## ABCC1 (Equus caballus ATP-binding cassette, sub-family C (CFTR/MRP), member 1 (ABCC1), mRNA.), Equus caballus

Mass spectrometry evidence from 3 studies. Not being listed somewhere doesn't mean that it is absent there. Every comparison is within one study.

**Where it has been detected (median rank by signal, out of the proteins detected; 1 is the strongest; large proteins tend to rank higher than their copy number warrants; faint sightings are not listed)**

  myofibroblasts	no. 200 of 3200 (1 study)
  left ventricle	no. 1800 of 4500 (1 study)
  left atrium	no. 2100 of 4500 (1 study)
  right ventricle	no. 2200 of 4600 (1 study)
  articular cartilage	no. 2000 of 3000 (1 study)
  right atrium	no. 2600 of 4800 (1 study)